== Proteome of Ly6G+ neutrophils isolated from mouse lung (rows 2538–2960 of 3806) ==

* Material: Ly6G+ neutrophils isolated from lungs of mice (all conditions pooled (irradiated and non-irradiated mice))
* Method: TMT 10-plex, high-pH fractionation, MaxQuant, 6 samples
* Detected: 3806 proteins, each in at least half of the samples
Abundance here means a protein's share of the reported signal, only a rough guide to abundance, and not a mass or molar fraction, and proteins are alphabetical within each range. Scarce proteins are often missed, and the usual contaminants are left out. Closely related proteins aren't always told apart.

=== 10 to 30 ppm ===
* 1600014C10Rik Protein C19orf12 homolog
* Aaas Aladin
* Aak1 AP2-associated protein kinase 1
* Abca3 Phospholipid-transporting ATPase ABCA3
* Abcb10 ATP-binding cassette sub-family B member 10, mitochondrial
* Abcd1 ATP-binding cassette sub-family D member 1
* Acot1 Acyl-coenzyme A thioesterase 1
* Acox1 Peroxisomal acyl-coenzyme A oxidase 1
* Acsl4 Long-chain-fatty-acid--CoA ligase 4
* Actn2 Alpha-actinin-2
* Adgrf5 Adhesion G protein-coupled receptor F5
* Adipoq Adiponectin
* Ado 2-aminoethanethiol dioxygenase
* Adrm1 Proteasomal ubiquitin receptor ADRM1
* Agk Acylglycerol kinase, mitochondrial
* Agpat5 1-acyl-sn-glycerol-3-phosphate acyltransferase epsilon
* Akap5 A-kinase anchor protein 5
* Alcam CD166 antigen
* Aldh18a1 Delta-1-pyrroline-5-carboxylate synthase
* Aldh5a1 Succinate-semialdehyde dehydrogenase, mitochondrial
* Ankrd28 Serine/threonine-protein phosphatase 6 regulatory ankyrin repeat subunit A
* Ano10 Anoctamin-10
* Apip Methylthioribulose-1-phosphate dehydratase
* Apoa1 Apolipoprotein A-I
* Apoe Apolipoprotein E
* Arfgef2 Brefeldin A-inhibited guanine nucleotide-exchange protein 2
* Arg2 Arginase-2, mitochondrial
* Arhgap15 Rho GTPase-activating protein 15
* Arhgap18 Rho GTPase-activating protein 18
* Arl3 ADP-ribosylation factor-like protein 3
* Arl6ip6 ADP-ribosylation factor-like protein 6-interacting protein 6
* Atg5 Autophagy protein 5
* Atp6ap1 V-type proton ATPase subunit S1
* Babam2 BRISC and BRCA1-A complex member 2
* Basp1 Brain acid soluble protein 1
* Bcas2 Pre-mRNA-splicing factor SPF27
* Bckdk Branched-chain alpha-ketoacid dehydrogenase kinase
* Bcl10 B-cell lymphoma/leukemia 10
* Bola2 BolA-like protein 2
* Brip1os 4632419I22Rik protein
* Bzw2 eIF5-mimic protein 1
* C1qbp Complement component 1 Q subcomponent-binding protein, mitochondrial
* Carhsp1 Calcium-regulated heat stable protein 1
* Casp1 Caspase-1
* Casp9 Caspase-9
* Cbr3 Carbonyl reductase [NADPH] 3
* Cbr4 3-oxoacyl-[acyl-carrier-protein] reductase
* Ccdc124 Coiled-coil domain-containing protein 124
* Cd101 Immunoglobulin superfamily member 2
* Cd38 ADP-ribosyl cyclase/cyclic ADP-ribose hydrolase 1
* Cd68 Macrosialin
* Cd74 H-2 class II histocompatibility antigen gamma chain
* Cdc16 Cell division cycle protein 16 homolog
* Cdh13 Cadherin-13
* Cdipt CDP-diacylglycerol--inositol 3-phosphatidyltransferase
* Cdk5 Cyclin-dependent kinase 5
* Cdk5rap3 CDK5 regulatory subunit-associated protein 3
* Cdkn1b Cyclin-dependent kinase inhibitor 1B
* Cdkn2d Cyclin-dependent kinase 4 inhibitor D
* Ceacam1 Cell adhesion molecule CEACAM1
* Cep135 Centrosomal protein of 135 kDa
* Cers2 Ceramide synthase 2
* Ces2c Acylcarnitine hydrolase
* Chil4 Chitinase-like protein 4
* Chmp2a Charged multivesicular body protein 2a
* Chmp5 Charged multivesicular body protein 5
* Chp1 Calcineurin B homologous protein 1
* Ckap5 Cytoskeleton-associated protein 5
* Ckm Creatine kinase M-type
* Clcc1 Chloride channel CLIC-like protein 1
* Cln5 Bis(monoacylglycero)phosphate synthase CLN5
* Clns1a Methylosome subunit pICln
* Cnbp CCHC-type zinc finger nucleic acid binding protein
* Cnot3 CCR4-NOT transcription complex subunit 3
* Cntrl Centriolin
* Coasy Bifunctional coenzyme A synthase
* Col6a1 Collagen alpha-1(VI) chain
* Col6a2 Collagen alpha-2(VI) chain
* Commd3 COMM domain-containing protein 3
* Cops7a COP9 signalosome complex subunit 7a
* Cops8 COP9 signalosome complex subunit 8
* Coro2b Coronin-2B
* Crebbp Histone lysine acetyltransferase CREBBP
* Cript Cysteine-rich PDZ-binding protein
* Crk Adapter molecule crk
* Cryab Alpha-crystallin B chain
* Csf2ra Granulocyte-macrophage colony-stimulating factor receptor subunit alpha
* Ctsl/Cts8 Procathepsin L
* Cuta Protein CutA
* Cwf19l1 CWF19-like protein 1
* Cyp20a1 Cytochrome P450 20A1
* Cyth1 Cytohesin-1
* Dcaf7 DDB1- and CUL4-associated factor 7
* Ddx18 ATP-dependent RNA helicase DDX18
* Dennd4c DENN domain-containing protein 4C
* Dglucy D-glutamate cyclase, mitochondrial
* Dhdh Trans-1,2-dihydrobenzene-1,2-diol dehydrogenase
* Dhx38 Pre-mRNA-splicing factor ATP-dependent RNA helicase PRP16
* Dido1 Death-inducer obliterator 1
* Dip2b Disco-interacting protein 2 homolog B
* Dis3 Exosome complex exonuclease RRP44
* Dlg1 Disks large homolog 1
* Dmap1 DNA methyltransferase 1-associated protein 1
* Dnajc10 DnaJ homolog subfamily C member 10
* Dnajc2 DnaJ homolog subfamily C member 2
* Dpp8 Dipeptidyl peptidase 8
* Dpy30 Protein dpy-30 homolog
* Dpysl3 Dihydropyrimidinase-related protein 3
* Dst Dystonin
* Ece1 Endothelin-converting enzyme 1
* Eed Polycomb protein EED
* Eef1e1 Eukaryotic translation elongation factor 1 epsilon-1
* Eef2k Eukaryotic elongation factor 2 kinase
* Efl1 Elongation factor-like GTPase 1
* Emc10 ER membrane protein complex subunit 10
* Emc7 Endoplasmic reticulum membrane protein complex subunit 7
* Eml1 Echinoderm microtubule-associated protein-like 1
* Enoph1 Enolase-phosphatase E1
* Entpd5 Ectonucleoside triphosphate diphosphohydrolase 5
* Eny2 Transcription and mRNA export factor ENY2
* Erbin Erbin
* Ergic3 Endoplasmic reticulum-Golgi intermediate compartment protein 3
* Exosc1 Exosome complex component CSL4
* Exosc5 Exosome complex component RRP46
* Fadd FAS-associated death domain protein
* Faf1 FAS-associated factor 1
* Fam136a Protein FAM136A
* Fam3c Protein FAM3C
* Fech Ferrochelatase, mitochondrial
* Fgd4 FYVE, RhoGEF and PH domain-containing protein 4
* Fkbp1a Peptidyl-prolyl cis-trans isomerase FKBP1A
* Fmo3 Flavin-containing monooxygenase 3
* Foxk1 Forkhead box protein K1
* Frg1 Protein FRG1
* Frmd8 FERM domain-containing protein 8
* Fryl FRY like transcription coactivator
* Fxr1 RNA-binding protein FXR1
* Gabpb1 GA-binding protein subunit beta-1
* Galc Galactocerebrosidase
* Gatad2b Transcriptional repressor p66-beta
* Gatd1 Glutamine amidotransferase-like class 1 domain-containing protein 1
* Gbf1 Golgi-specific brefeldin A-resistance guanine nucleotide exchange factor 1
* Gdap2 Ganglioside-induced differentiation-associated protein 2
* Gipc1 PDZ domain-containing protein GIPC1
* Gla Alpha-galactosidase A
* Gm14325 Zinc finger protein 426
* Gng12 Guanine nucleotide-binding protein G(I)/G(S)/G(O) subunit gamma-12
* Gnpnat1 Glucosamine 6-phosphate N-acetyltransferase
* Gorasp2 Golgi reassembly-stacking protein 2
* Gphn Gephyrin
* Gstt3 Glutathione S-transferase theta-3
* Gtf2f1 General transcription factor IIF subunit 1
* Gucy1b1 Guanylate cyclase soluble subunit beta-1
* H2-Ab1 H-2 class II histocompatibility antigen, A-D beta chain
* H2-T24 Histocompatibility 2, T region locus 24
* Hdac3 Histone deacetylase 3
* Hdac6 Protein deacetylase HDAC6
* Heatr5b HEAT repeat-containing protein 5B
* Hmgn5 High mobility group nucleosome-binding domain-containing protein 5
* Hnrnph1 Heterogeneous nuclear ribonucleoprotein H
* Homer3 Homer protein homolog 3
* Hpf1 Histone PARylation factor 1
* Hsd17b8 (3R)-3-hydroxyacyl-CoA dehydrogenase
* Hspg2 Basement membrane-specific heparan sulfate proteoglycan core protein
* Htra2 Serine protease HTRA2, mitochondrial
* Htt Huntingtin
* Huwe1 E3 ubiquitin-protein ligase HUWE1
* Ifitm2/Ifitm3 Interferon-induced transmembrane protein 2
* Igf2r Cation-independent mannose-6-phosphate receptor
* Igtp Immunity-related GTPase family M protein 3
* Ikbkg NF-kappa-B essential modulator
* Ilkap Integrin-linked kinase-associated serine/threonine phosphatase 2C
* IntS13 Integrator complex subunit 13
* Ints3 Integrator complex subunit 3
* Irf3 Interferon regulatory factor 3
* Itga2 Integrin alpha-2
* Itga6 Integrin alpha-6
* Itgb3 Integrin beta-3
* Itm2b Integral membrane protein 2B
* Itpa Inosine triphosphate pyrophosphatase
* Itprip Inositol 1,4,5-trisphosphate receptor-interacting protein
* Itsn1 Intersectin-1
* Kank3 KN motif and ankyrin repeat domain-containing protein 3
* Klc2 Kinesin light chain 2
* Klc4 Kinesin light chain 4
* Larp7 La-related protein 7
* Lars2 Probable leucine--tRNA ligase, mitochondrial
* Lbh Protein LBH
* Lbp Lipopolysaccharide-binding protein
* Lin7c Protein lin-7 homolog C
* Lmf2 Lipase maturation factor 2
* Lpcat3 Lysophospholipid acyltransferase 5
* Lpl Lipoprotein lipase
* Lrrc25 Leucine-rich repeat-containing protein 25
* Lsm12 Protein LSM12
* Lsm14a Protein LSM14 homolog A
* Lsm8 U6 snRNA-associated Sm-like protein LSm8
* Macrod1 ADP-ribose glycohydrolase MACROD1
* Mad2l1 Mitotic spindle assembly checkpoint protein MAD2A
* Magt1 Dolichyl-diphosphooligosaccharide--protein glycosyltransferase subunit MAGT1
* Map1b Microtubule-associated protein 1B
* Map3k3 Mitogen-activated protein kinase kinase kinase 3
* Mapt Microtubule-associated protein tau
* Marcksl1 MARCKS-related protein
* Meaf6 Chromatin modification-related protein MEAF6
* Mecr Enoyl-[acyl-carrier-protein] reductase, mitochondrial
* Med1 Mediator of RNA polymerase II transcription subunit 1
* Memo1 Protein MEMO1
* Metap1 Methionine aminopeptidase 1
* Mgll Monoglyceride lipase
* Mindy1 Ubiquitin carboxyl-terminal hydrolase MINDY-1
* Mix23 Protein MIX23
* Mlkl Mixed lineage kinase domain-like protein
* Mlycd Malonyl-CoA decarboxylase, mitochondrial
* Mon2 Protein MON2 homolog
* Morc3 MORC family CW-type zinc finger protein 3
* Mov10 Putative helicase MOV-10
* Mpeg1 Macrophage-expressed gene 1 protein
* Mpi Mannose-6-phosphate isomerase
* Mpp1 55 kDa erythrocyte membrane protein
* Mrpl11 Large ribosomal subunit protein uL11m
* Mrpl12 Large ribosomal subunit protein bL12m
* Mrps6 Small ribosomal subunit protein bS6m
* Mt1 Metallothionein-1
* Mtarc2 Mitochondrial amidoxime reducing component 2
* Mtmr3 Phosphatidylinositol-3,5-bisphosphate 3-phosphatase MTMR3
* Mtmr9 Myotubularin-related protein 9
* Mtx1 Metaxin-1
* Mybphl Myosin-binding protein H-like
* Mycbp2 E3 ubiquitin-protein ligase MYCBP2
* Myef2 Myelin expression factor 2
* Myh1 Myosin-1
* Myh2 Myosin-2
* Naa50 N-alpha-acetyltransferase 50
* Nadk NAD kinase
* Naip2 Baculoviral IAP repeat-containing protein 1b
* Nat10 RNA cytidine acetyltransferase
* Ncapg Non-SMC condensin I complex, subunit G
* Ncaph Condensin complex subunit 2
* Ncbp1 Nuclear cap-binding protein subunit 1
* Ncoa2 Nuclear receptor coactivator 2
* Ndufa12 NADH dehydrogenase [ubiquinone] 1 alpha subcomplex subunit 12
* Ndufa6 NADH dehydrogenase [ubiquinone] 1 alpha subcomplex subunit 6
* Ndufb4 NADH dehydrogenase [ubiquinone] 1 beta subcomplex subunit 4
* Ndufc2 NADH dehydrogenase [ubiquinone] 1 subunit C2
* Ndufs4 NADH dehydrogenase [ubiquinone] iron-sulfur protein 4, mitochondrial
* Necap1 Adaptin ear-binding coat-associated protein 1
* Nedd9 Enhancer of filamentation 1
* Nek9 Serine/threonine-protein kinase Nek9
* Nexn Nexilin
* Nfam1 NFAT activation molecule 1
* Nfkb2 Nuclear factor NF-kappa-B p100 subunit
* Nipsnap1 Protein NipSnap homolog 1
* Nit1 Deaminated glutathione amidase
* Nme1 Nucleoside diphosphate kinase A
* Nr3c1 Glucocorticoid receptor
* Nrf1 Nuclear respiratory factor 1
* Ntpcr Cancer-related nucleoside-triphosphatase homolog
* Nudcd2 NudC domain-containing protein 2
* Numbl Numb-like protein
* Nup43 Nucleoporin Nup43
* Ociad1 OCIA domain-containing protein 1
* Ogfr Opioid growth factor receptor
* Osbpl11 Oxysterol-binding protein-related protein 11
* Otulin Ubiquitin thioesterase otulin
* Paf1 RNA polymerase II-associated factor 1 homolog
* Pafah1b3 Platelet-activating factor acetylhydrolase IB subunit alpha1
* Pafah2 Platelet-activating factor acetylhydrolase 2, cytoplasmic
* Pcyt2 Ethanolamine-phosphate cytidylyltransferase
* Pde12 2',5'-phosphodiesterase 12
* Phf2/Phf8 Lysine-specific demethylase PHF2
* Phf6 PHD finger protein 6
* Phpt1 14 kDa phosphohistidine phosphatase
* Pi16 Peptidase inhibitor 16
* Pitpnb Phosphatidylinositol transfer protein beta isoform
* Pitpnm1 Membrane-associated phosphatidylinositol transfer protein 1
* Pla2g7 Platelet-activating factor acetylhydrolase
* Pld1 Phospholipase D1
* Plpbp Pyridoxal phosphate homeostasis protein
* Plrg1 Pleiotropic regulator 1
* Plscr3 Phospholipid scramblase 3
* Plxnb2 Plexin-B2
* Poglut3 Protein O-glucosyltransferase 3
* Polr2e DNA-directed RNA polymerases I, II, and III subunit RPABC1
* Pon1 Serum paraoxonase/arylesterase 1
* Ppa2 Inorganic pyrophosphatase 2, mitochondrial
* Ppl Periplakin
* Ppme1 Protein phosphatase methylesterase 1
* Ppp1r9b Neurabin-2
* Ppp4r2 Serine/threonine-protein phosphatase 4 regulatory subunit 2
* Ppp6r3 Serine/threonine-protein phosphatase 6 regulatory subunit 3
* Prorsd1 Prolyl-tRNA synthetase associated domain-containing protein 1
* Prpf38b Pre-mRNA-splicing factor 38B
* Prune2 Protein prune homolog 2
* Psmd10 26S proteasome non-ATPase regulatory subunit 10
* Psme3ip1 PSME3-interacting protein
* Psmg2 Proteasome assembly chaperone 2
* Q6PIU9 Uncharacterized protein FLJ45252 homolog
* Q80X32 UPF0461 protein C5orf24 homolog
* Rab24 Ras-related protein Rab-24
* Rasgrp4 RAS guanyl-releasing protein 4
* Rbks Ribokinase
* Rbm12 RNA-binding protein 12
* Rbm28 RNA-binding protein 28
* Rbm3 RNA-binding protein 3
* Rbm8a RNA-binding protein 8A
* Rbmx RNA-binding motif protein, X chromosome
* Rcn2 Reticulocalbin-2
* Rdh11 Retinol dehydrogenase 11
* Rfc2 Replication factor C subunit 2
* Rheb GTP-binding protein Rheb
* Rimoc1 RAB7A-interacting MON1-CCZ1 complex subunit 1
* Rnf40 E3 ubiquitin-protein ligase BRE1B
* Rpa1 Replication protein A 70 kDa DNA-binding subunit
* Rpa2 Replication protein A 32 kDa subunit
* Rpl18 Large ribosomal subunit protein eL18
* Rpl36a Large ribosomal subunit protein eL42
* Rpl37a Large ribosomal subunit protein eL43
* Rps21 Small ribosomal subunit protein eS21
* Rps6ka2 Ribosomal protein S6 kinase alpha-2
* Rsrc1 Serine/Arginine-related protein 53
* Rtf2 Replication termination factor 2
* Rtn1 Reticulon-1
* Rybp RING1 and YY1-binding protein
* Sap130 Histone deacetylase complex subunit SAP130
* Scaf1 Splicing factor, arginine/serine-rich 19
* Scamp3 Secretory carrier-associated membrane protein 3
* Scly Selenocysteine lyase
* Sdcbp Syntenin-1
* Sec24b SEC24 homolog B, COPII coat complex component
* Seh1l Nucleoporin SEH1
* Selenoo Protein adenylyltransferase SelO, mitochondrial
* Senp1 Sentrin-specific protease 1
* Septin1 Septin-1
* Septin4 Septin-4
* Serpina1a/Serpina1c/Serpina1e/… Alpha-1-antitrypsin 1-1
* Sf3b5 Splicing factor 3B subunit 5
* Sf3b6 Splicing factor 3B subunit 6
* Sgta Small glutamine-rich tetratricopeptide repeat-containing protein alpha
* Shtn1 Shootin-1
* Siae Sialate O-acetylesterase
* Skic3 Superkiller complex protein 3
* Skic8 Superkiller complex protein 8
* Skt Sickle tail protein
* Slc16a3 Monocarboxylate transporter 4
* Slc25a51 Mitochondrial nicotinamide adenine dinucleotide transporter SLC25A51
* Smad2 Mothers against decapentaplegic homolog 2
* Smarcb1 SWI/SNF-related matrix-associated actin-dependent regulator of chromatin subfamily B member 1
* Smarcc1 SWI/SNF complex subunit SMARCC1
* Smarce1 SWI/SNF-related matrix-associated actin-dependent regulator of chromatin subfamily E member 1
* Smg1 Serine/threonine-protein kinase SMG1
* Smpdl3a Cyclic GMP-AMP phosphodiesterase SMPDL3A
* Sms Spermine synthase
* Snap29 Synaptosomal-associated protein 29
* Snrnp40 U5 small nuclear ribonucleoprotein 40 kDa protein
* Snw1 SNW domain-containing protein 1
* Snx20 Sorting nexin-20
* Sp3 Transcription factor Sp3
* Sparc SPARC
* Spg21 Maspardin
* Sptlc2 Serine palmitoyltransferase 2
* Srp14 Signal recognition particle 14 kDa protein
* Srpk2 SRSF protein kinase 2
* Ssh2 Protein phosphatase Slingshot homolog 2
* Ssr1 Translocon-associated protein subunit alpha
* Stam2 Signal transducing adapter molecule 2
* Strn3 Striatin-3
* Strn4 Striatin-4
* Stx5 Syntaxin-5
* Suox Sulfite oxidase, mitochondrial
* Supt6h Transcription elongation factor SPT6
* Sympk Symplekin
* Syne3 Nesprin-3
* Szrd1 SUZ RNA-binding domain-containing
* Tbc1d1 TBC1 domain family member 1
* Tbc1d2 TBC1 domain family member 2A
* Tbcel Tubulin-specific chaperone cofactor E-like protein
* Tfe3 Transcription factor E3
* Tgoln1/Tgoln2 Trans-Golgi network integral membrane protein 1
* Thyn1 Thymocyte nuclear protein 1
* Tial1 Nucleolysin TIAR
* Tm9sf2 Transmembrane 9 superfamily member 2
* Tmcc2 Transmembrane and coiled-coil domains protein 2
* Tmed3 Transmembrane emp24 domain-containing protein 3
* Tmem167a Protein kish-A
* Tmem201 Transmembrane protein 201
* Tmem209 Transmembrane protein 209
* Tnni3 Troponin I, cardiac muscle
* Tns3 Tensin-3
* Topbp1 DNA topoisomerase 2-binding protein 1
* Traf7 E3 ubiquitin-protein ligase TRAF7
* Trappc11 Trafficking protein particle complex subunit 11
* Trappc2 Trafficking protein particle complex subunit 2
* Trappc5 Trafficking protein particle complex subunit 5
* Trip13 Pachytene checkpoint protein 2 homolog
* Ttc38 Tetratricopeptide repeat protein 38
* Ttll12 Tubulin--tyrosine ligase-like protein 12
* Txlna Alpha-taxilin
* Txnip Thioredoxin-interacting protein
* Uba3 NEDD8-activating enzyme E1 catalytic subunit
* Ube2h Ubiquitin-conjugating enzyme E2 H
* Ube2z Ubiquitin-conjugating enzyme E2 Z
* Ube3a Ubiquitin-protein ligase E3A
* Ube4a Ubiquitin conjugation factor E4 A
* Ubr2 E3 ubiquitin-protein ligase UBR2
* Ubxn1 UBX domain-containing protein 1
* Uchl3/Uchl4 Ubiquitin carboxyl-terminal hydrolase isozyme L3
* Urod Uroporphyrinogen decarboxylase
* Usp24 Ubiquitin carboxyl-terminal hydrolase 24
* Usp47 Ubiquitin carboxyl-terminal hydrolase 47
* Vav3 Guanine nucleotide exchange factor VAV3
* Vcpip1 Deubiquitinating protein VCPIP1
* Vps11 Vacuolar protein sorting-associated protein 11 homolog
* Vps28 Vacuolar protein sorting-associated protein 28 homolog
* Vps33b Vacuolar protein sorting-associated protein 33B
* Vps35l VPS35 endosomal protein-sorting factor-like
* Wapl Wings apart-like protein homolog
* Washc4 WASH complex subunit 4
* Wdr37 WD repeat-containing protein 37
* Wdr48 WD repeat-containing protein 48
* Yeats4 YEATS domain-containing protein 4
* Zc3h11a Zinc finger CCCH domain-containing protein 11A
* Zc3h14 Zinc finger CCCH domain-containing protein 14